Title: DER D-erythrulose reductase, Gallus gallus

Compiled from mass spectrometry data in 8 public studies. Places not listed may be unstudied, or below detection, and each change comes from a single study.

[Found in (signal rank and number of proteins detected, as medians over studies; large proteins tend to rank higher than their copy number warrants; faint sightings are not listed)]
* liver  no. 320 of 3300 (2 studies, 280 to 360)
* skeletal muscle  no. 320 of 1000 (1 study)
* DF-1 cells (Gallus gallus with Infectious bursal disease virus)  no. 1300 of 2900 (1 study)
* DF-1 cells  no. 1400 of 2800 (1 study)
* DT40 cells  no. 2700 of 6100 (1 study)
* brain  no. 2700 of 6300 (1 study)
* midbrain  no. 2600 of 5800 (1 study)
* bursa of Fabricius (Gallus gallus with Reticuloendotheliosis virus)  no. 3500 of 5600 (1 study)

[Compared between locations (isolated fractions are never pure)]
* migrasomes (collagen) vs cell body — Gallus gallus embryo cells — 1.5-fold lower (n=3)
* migrasomes (trypsin) vs cell body — Gallus gallus embryo cells — 1.4-fold lower (n=2)